== Proteins in human DoHH2 B-cell lymphoma xenograft tumours grown in CB17/SCID mice (1 to 251 of 6535) ==

DoHH2 is a human B-cell lymphoma cell line. Here it was grown as tumours in immunodeficient CB17/SCID mice, and whole excised tumours were lysed for proteomics. The mice received either vehicle or IMP-1320, an inhibitor of the N-myristoyltransferases that attach a myristoyl lipid to the N-terminal glycine of many proteins, and both groups are pooled here. Peptides were matched against human sequences only, so any mouse host proteins appear under the names of their human counterparts.

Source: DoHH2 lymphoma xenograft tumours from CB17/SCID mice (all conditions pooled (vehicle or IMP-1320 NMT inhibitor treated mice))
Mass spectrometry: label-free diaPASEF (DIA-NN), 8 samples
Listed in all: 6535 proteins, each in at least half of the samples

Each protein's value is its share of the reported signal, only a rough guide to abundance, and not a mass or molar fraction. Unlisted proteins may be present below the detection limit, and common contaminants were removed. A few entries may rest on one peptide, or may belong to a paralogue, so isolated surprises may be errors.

Elongation factor 1-alpha 2 (EEF1A2/EEF1A1): 1.1%; Actin, alpha skeletal muscle (ACTA1/ACTG2/ACTB/…): 1.1%; Peptidyl-prolyl cis-trans isomerase A (PPIA): 0.85%; Tubulin alpha-1C chain (TUBA1C/TUBA1B/TUBA3E): 0.79%; Pyruvate kinase PKM (PKM/PKLR): 0.76%; Profilin-1 (PFN1): 0.68%; Tubulin beta chain (TUBB): 0.62%; Tubulin alpha-8 chain (TUBA8/TUBA4A/TUBA1C/…): 0.61%; Tubulin beta-3 chain (TUBB3/TUBB/TUBB6/…): 0.61%; Putative beta-actin-like protein 3 (POTEKP/ACTB/ACTG1): 0.61%; Beta-actin-like protein 2 (ACTBL2/ACTA1/ACTG2/…): 0.61%.
Stathmin (STMN1/STMN2): 0.57%; Ubiquitin-ribosomal protein eS31 fusion protein (RPS27A): 0.56%; Heat shock protein HSP 90-alpha (HSP90AA1/HSP90AB1/HSP90AB2P): 0.56%; Cofilin-1 (CFL1/CFL2): 0.56%; Thymosin beta-4 (TMSB4X): 0.56%; L-lactate dehydrogenase A chain (LDHA): 0.55%; Ezrin (EZR/MSN/RDX): 0.55%; Fructose-bisphosphate aldolase A (ALDOA): 0.55%; Actin, cytoplasmic 1 (ACTB/ACTG1): 0.53%; Glyceraldehyde-3-phosphate dehydrogenase (GAPDH): 0.47%; Heat shock protein HSP 90-beta (HSP90AB1): 0.46%.
Coronin-1A (CORO1A): 0.45%; Peroxiredoxin-2 (PRDX2/PRDX1): 0.44%; Heat shock cognate 71 kDa protein (HSPA8): 0.44%; Alpha-enolase (ENO1): 0.44%; Heterogeneous nuclear ribonucleoproteins A2/B1 (HNRNPA2B1): 0.44%; Thymosin beta-10 (TMSB10): 0.44%; Histone H2B type 1-K (H2BC12/H2BC12L/H2BC5/…): 0.43%; GTP-binding nuclear protein Ran (RAN): 0.42%; 10 kDa heat shock protein, mitochondrial (HSPE1): 0.41%; L-lactate dehydrogenase B chain (LDHB): 0.4%; Endoplasmic reticulum chaperone BiP (HSPA5/HSPA8/HSPA2/…): 0.39%.
14-3-3 protein zeta/delta (YWHAZ): 0.38%; Plastin-2 (LCP1/PLS1/PLS3): 0.38%; Peroxiredoxin-1 (PRDX1): 0.38%; Elongation factor 2 (EEF2): 0.37%; Triosephosphate isomerase (TPI1): 0.37%; Histone H4 (H4C1): 0.36%; Transgelin-2 (TAGLN2): 0.36%; Endoplasmin (HSP90B1/HSP90AB1): 0.33%; 60 kDa heat shock protein, mitochondrial (HSPD1): 0.32%; Heterogeneous nuclear ribonucleoprotein A1 (HNRNPA1): 0.32%; Tropomyosin alpha-4 chain (TPM4/TPM2/TPM1/…): 0.32%.
Elongation factor 1-alpha 1 (EEF1A1): 0.32%; Rho GDP-dissociation inhibitor 2 (ARHGDIB): 0.32%; Calmodulin-1 (CALM1/CALM2/CALM3): 0.31%; Malate dehydrogenase, mitochondrial (MDH2): 0.3%; Nucleoside diphosphate kinase A (NME1/NME2/NME2P1): 0.28%; High mobility group protein B2 (HMGB2): 0.28%; Prothymosin alpha (PTMA): 0.28%; Protein SET (SET): 0.28%; Large ribosomal subunit protein P2 (RPLP2): 0.28%; Creatine kinase M-type (CKM): 0.27%; Small ribosomal subunit protein uS13 (RPS18): 0.27%.
Phosphoglycerate mutase 1 (PGAM1/PGAM2): 0.25%; Small ubiquitin-related modifier 2 (SUMO2/SUMO3/SUMO4): 0.25%; Nucleoside diphosphate kinase B (NME2/NME2P1): 0.25%; Large ribosomal subunit protein uL23 (RPL23A): 0.25%; Large ribosomal subunit protein eL6 (RPL6): 0.24%; Transketolase (TKT): 0.24%; Small ribosomal subunit protein eS8 (RPS8): 0.23%; Heterogeneous nuclear ribonucleoprotein K (HNRNPK): 0.22%; Phosphoglycerate kinase 1 (PGK1/PGK2): 0.22%; Large ribosomal subunit protein uL15 (RPL27A): 0.22%; Heterogeneous nuclear ribonucleoproteins C1/C2 (HNRNPC): 0.21%.
Small ribosomal subunit protein uS9 (RPS16): 0.21%; Moesin (MSN): 0.21%; Rab GDP dissociation inhibitor beta (GDI2): 0.21%; High mobility group protein B1 (HMGB1): 0.21%; Heterogeneous nuclear ribonucleoprotein D0 (HNRNPD): 0.21%; Malate dehydrogenase, cytoplasmic (MDH1): 0.21%; Citrate synthase, mitochondrial (CS): 0.2%; Glutathione S-transferase P (GSTP1): 0.2%; Myosin regulatory light chain 11 (MYL11): 0.2%, detected in 7 of 8; Acidic leucine-rich nuclear phosphoprotein 32 family member A (ANP32A): 0.2%; Small ribosomal subunit protein eS25 (RPS25): 0.2%.
Large ribosomal subunit protein uL30 (RPL7): 0.2%; Small ribosomal subunit protein uS3 (RPS3): 0.2%; Acyl-CoA-binding protein (DBI): 0.2%; Small ribosomal subunit protein uS4 (RPS9): 0.2%; Acidic leucine-rich nuclear phosphoprotein 32 family member B (ANP32B/ANP32A): 0.2%; Thioredoxin-dependent peroxide reductase, mitochondrial (PRDX3): 0.19%; Phosphatidylethanolamine-binding protein 1 (PEBP1): 0.19%; Nucleophosmin (NPM1): 0.19%; Large ribosomal subunit protein eL22 (RPL22): 0.18%; Small ribosomal subunit protein RACK1 (RACK1): 0.18%; Large ribosomal subunit protein P1 (RPLP1): 0.18%.
Glucose-6-phosphate isomerase (GPI): 0.18%; Vimentin (VIM): 0.18%; Peroxiredoxin-6 (PRDX6): 0.18%; Large ribosomal subunit protein eL13 (RPL13): 0.18%; 14-3-3 protein epsilon (YWHAE): 0.18%; Aspartate aminotransferase, mitochondrial (GOT2): 0.17%; Eukaryotic translation initiation factor 4H (EIF4H): 0.17%; Large ribosomal subunit protein eL8 (RPL7A): 0.17%; Heterogeneous nuclear ribonucleoprotein A3 (HNRNPA3): 0.17%; Stress-70 protein, mitochondrial (HSPA9): 0.17%; Small ribosomal subunit protein uS2 (RPSA/RPSA2): 0.17%.
Ubiquitin-like FUBI-ribosomal protein eS30 fusion protein (FAU): 0.17%; ATP synthase F(1) complex subunit alpha, mitochondrial (ATP5F1A): 0.17%; Small ribosomal subunit protein eS28 (RPS28): 0.17%; Cytochrome c (CYCS): 0.17%; Elongation factor 1-beta (EEF1B2): 0.17%; 14-3-3 protein gamma (YWHAG): 0.17%; Myosin light polypeptide 6 (MYL6/MYL6B): 0.16%; Large ribosomal subunit protein eL18 (RPL18): 0.16%; Myosin light chain 1/3, skeletal muscle isoform (MYL1): 0.16%; Large ribosomal subunit protein uL24 (RPL26/RPL26L1): 0.16%; Large ribosomal subunit protein uL5 (RPL11): 0.16%.
Chloride intracellular channel protein 1 (CLIC1): 0.16%; Histone-binding protein RBBP7 (RBBP7/RBBP4): 0.16%; Bifunctional phosphoribosylaminoimidazole carboxylase/phosphoribosylaminoimidazole succinocarboxamide synthetase (PAICS): 0.16%; X-ray repair cross-complementing protein 5 (XRCC5): 0.15%; Eukaryotic initiation factor 4A-I (EIF4A1/EIF4A2): 0.15%; Fatty acid-binding protein 5 (FABP5): 0.15%; Proliferating cell nuclear antigen (PCNA): 0.15%; Elongation factor 1-gamma (EEF1G): 0.15%; Adenosylhomocysteinase (AHCY): 0.15%; Large ribosomal subunit protein eL27 (RPL27): 0.15%; SUMO-conjugating enzyme UBC9 (UBE2I): 0.15%.
T-complex protein 1 subunit gamma (CCT3): 0.15%; Elongation factor 1-delta (EEF1D): 0.15%; T-complex protein 1 subunit theta (CCT8): 0.15%; Transitional endoplasmic reticulum ATPase (VCP): 0.15%; Splicing factor, proline- and glutamine-rich (SFPQ): 0.15%; Non-POU domain-containing octamer-binding protein (NONO): 0.15%; Heat shock protein 75 kDa, mitochondrial (TRAP1): 0.15%; Large ribosomal subunit protein uL4 (RPL4): 0.15%; Proliferation-associated protein 2G4 (PA2G4): 0.15%; Small ribosomal subunit protein uS11 (RPS14): 0.15%; Tropomyosin alpha-3 chain (TPM3): 0.15%.
Deoxyuridine 5'-triphosphate nucleotidohydrolase, mitochondrial (DUT): 0.14%; Heterogeneous nuclear ribonucleoprotein F (HNRNPF/HNRNPH1): 0.14%; Tubulin alpha-4A chain (TUBA4A/TUBA1C/TUBA1B/…): 0.14%; Large ribosomal subunit protein uL3 (RPL3): 0.14%; ATP-dependent RNA helicase DDX39A (DDX39A/DDX39B): 0.14%; X-ray repair cross-complementing protein 6 (XRCC6): 0.14%; Parkinson disease protein 7 (PARK7): 0.14%; Heterogeneous nuclear ribonucleoprotein H (HNRNPH1/HNRNPH2): 0.14%; Rho GDP-dissociation inhibitor 1 (ARHGDIA): 0.14%; Serine hydroxymethyltransferase, mitochondrial (SHMT2): 0.14%; Actin-related protein 2 (ACTR2): 0.14%.
Small ribosomal subunit protein uS8 (RPS15A): 0.14%; ATP synthase F(1) complex subunit beta, mitochondrial (ATP5F1B): 0.14%; Ras-related protein Rab-10 (RAB10/RAB1A/RAB1B/…): 0.14%; Small ribosomal subunit protein uS5 (RPS2): 0.14%; Calreticulin (CALR): 0.14%; Nucleosome assembly protein 1-like 4 (NAP1L4/NAP1L1): 0.14%; T-complex protein 1 subunit beta (CCT2): 0.14%; Myotrophin (MTPN): 0.14%; T-complex protein 1 subunit eta (CCT7): 0.14%; Eukaryotic initiation factor 4A-III (EIF4A3/EIF4A1/EIF4A2): 0.13%; Large ribosomal subunit protein uL29 (RPL35): 0.13%.
Small ribosomal subunit protein eS6 (RPS6): 0.13%; Heterogeneous nuclear ribonucleoprotein U (HNRNPU): 0.13%; Large ribosomal subunit protein uL13 (RPL13A/RPL13AP3): 0.13%; Lamin-B1 (LMNB1): 0.13%; Small ribosomal subunit protein eS10 (RPS10): 0.13%; T-complex protein 1 subunit zeta (CCT6A): 0.13%; Tubulin beta-4A chain (TUBB4A/TUBB4B/TUBB8): 0.13%; Large ribosomal subunit protein eL19 (RPL19): 0.13%; Small ribosomal subunit protein uS15 (RPS13): 0.13%; Ras-related protein Rab-15 (RAB15): 0.13%; Actin-related protein 2/3 complex subunit 4 (ARPC4): 0.12%.
Protein disulfide-isomerase A3 (PDIA3): 0.12%; Histone H2A type 1-B/E (H2AC4/H2AC11/H2AC7/…): 0.12%, detected in 7 of 8; T-complex protein 1 subunit delta (CCT4): 0.12%; Large ribosomal subunit protein uL10 (RPLP0/RPLP0P6): 0.12%; T-complex protein 1 subunit alpha (TCP1): 0.12%; ADP-ribosylation factor 1 (ARF1/ARF3): 0.12%; Heterogeneous nuclear ribonucleoprotein R (HNRNPR/SYNCRIP): 0.12%; Histone H3-7 (H3-7/H3C1/H3-3A/…): 0.12%; Ubiquitin-like modifier-activating enzyme 1 (UBA1): 0.12%; Nucleosome assembly protein 1-like 1 (NAP1L1): 0.12%; F-actin-capping protein subunit alpha-2 (CAPZA2/CAPZA1): 0.12%.
Tubulin beta-4B chain (TUBB4B): 0.12%, detected in 6 of 8; Large ribosomal subunit protein eL21 (RPL21): 0.12%; Cytosolic non-specific dipeptidase (CNDP2): 0.12%; DNA repair nuclease/redox regulator APEX1 (APEX1): 0.12%; 14-3-3 protein beta/alpha (YWHAB): 0.12%; C-1-tetrahydrofolate synthase, cytoplasmic (MTHFD1): 0.12%; Nuclear autoantigenic sperm protein (NASP): 0.12%; Isocitrate dehydrogenase [NADP], mitochondrial (IDH2/IDH1): 0.11%; D-3-phosphoglycerate dehydrogenase (PHGDH): 0.11%; Proteasome subunit alpha type-7 (PSMA7): 0.11%; Ubiquitin carboxyl-terminal hydrolase isozyme L1 (UCHL1): 0.11%.
Small ribosomal subunit protein eS19 (RPS19): 0.11%; Immunoglobulin lambda constant 6 (IGLC6/IGLC2/IGLC3): 0.11%; Heterogeneous nuclear ribonucleoprotein M (HNRNPM): 0.11%; Endoplasmic reticulum resident protein 29 (ERP29): 0.11%; Thioredoxin (TXN): 0.11%; Large ribosomal subunit protein eL31 (RPL31): 0.11%; Large ribosomal subunit protein eL34 (RPL34): 0.11%; Superoxide dismutase [Cu-Zn] (SOD1): 0.11%; ADP-ribosylation factor 5 (ARF5/ARF4/ARF1/…): 0.11%; Elongation factor Tu, mitochondrial (TUFM): 0.11%; Small ribosomal subunit protein eS27 (RPS27/RPS27L): 0.11%.
Adenine phosphoribosyltransferase (APRT): 0.11%; Y-box-binding protein 1 (YBX1): 0.11%; Eukaryotic translation initiation factor 5A-1 (EIF5A/EIF5A2/EIF5AL1): 0.11%; Complement component 1 Q subcomponent-binding protein, mitochondrial (C1QBP): 0.11%; Transaldolase (TALDO1): 0.1%; Proteasome subunit alpha type-1 (PSMA1): 0.1%; Inorganic pyrophosphatase 2, mitochondrial (PPA2): 0.1%; Putative protein FAM10A4 (ST13P4/ST13): 0.1%; Tropomyosin beta chain (TPM2/TPM1): 0.1%; Lamina-associated polypeptide 2, isoform alpha (TMPO): 0.1%; Small ribosomal subunit protein eS24 (RPS24): 0.1%.
Small ribosomal subunit protein eS1 (RPS3A): 0.099%; Large ribosomal subunit protein uL11 (RPL12): 0.098%; 6-phosphogluconate dehydrogenase, decarboxylating (PGD): 0.097%; Small ribosomal subunit protein eS7 (RPS7): 0.097%; WD repeat-containing protein 1 (WDR1): 0.097%; Large ribosomal subunit protein eL14 (RPL14): 0.096%; Small ribosomal subunit protein eS21 (RPS21): 0.096%; Adapter SH3BGRL (SH3BGRL): 0.096%; Proteasome subunit alpha type-5 (PSMA5): 0.095%; Stress-induced-phosphoprotein 1 (STIP1): 0.095%; Large ribosomal subunit protein eL29 (RPL29): 0.094%.
Tropomyosin alpha-1 chain (TPM1): 0.094%; Bifunctional purine biosynthesis protein ATIC (ATIC): 0.093%; Small ribosomal subunit protein eS4, X isoform (RPS4X): 0.093%; Large ribosomal subunit protein uL22 (RPL17): 0.093%; Small ribosomal subunit protein eS12 (RPS12): 0.093%; Septin-9 (SEPTIN9): 0.093%; Peptidyl-prolyl cis-trans isomerase FKBP1A (FKBP1A): 0.092%; Heterogeneous nuclear ribonucleoprotein L (HNRNPL): 0.092%; Proteasome subunit alpha type-3 (PSMA3): 0.091%; Poly [ADP-ribose] polymerase 1 (PARP1): 0.091%; Nucleolin (NCL): 0.091%.
Probable ATP-dependent RNA helicase DDX17 (DDX17/DDX5): 0.09%; Nascent polypeptide-associated complex subunit alpha, muscle-specific form (NACA): 0.09%; Large ribosomal subunit protein uL1 (RPL10A): 0.089%; Large ribosomal subunit protein eL36 (RPL36): 0.088%; Large ribosomal subunit protein eL15 (RPL15): 0.088%; Cytosol aminopeptidase (LAP3): 0.087%; SAP domain-containing ribonucleoprotein (SARNP): 0.087%; Hypoxanthine-guanine phosphoribosyltransferase (HPRT1): 0.087%; Medium-chain specific acyl-CoA dehydrogenase, mitochondrial (ACADM): 0.086%; Peptidyl-prolyl cis-trans isomerase FKBP4 (FKBP4): 0.085%; Polyadenylate-binding protein 1 (PABPC1): 0.084%.
F-actin-capping protein subunit beta (CAPZB): 0.084%; ADP/ATP translocase 2 (SLC25A5/SLC25A6): 0.084%; 14-3-3 protein theta (YWHAQ): 0.083%; Interleukin enhancer-binding factor 3 (ILF3/STRBP): 0.083%; Heterogeneous nuclear ribonucleoprotein Q (SYNCRIP): 0.083%; Fumarate hydratase, mitochondrial (FH): 0.083%; Inorganic pyrophosphatase (PPA1): 0.083%; Far upstream element-binding protein 2 (KHSRP): 0.083%; Peroxiredoxin-5, mitochondrial (PRDX5): 0.083%.

Most of the top rows are cytoskeletal proteins, glycolytic enzymes and chaperones typical of rapidly growing cells. Coronin-1A, plastin-2 (LCP1) and Rho GDP-dissociation inhibitor 2 (ARHGDIB) reflect the haematopoietic origin of the tumour, and stathmin is abundant, as expected in proliferating lymphoma. Whole tumours also contain mouse stroma and blood, so some rows may come from the host and not from the lymphoma cells.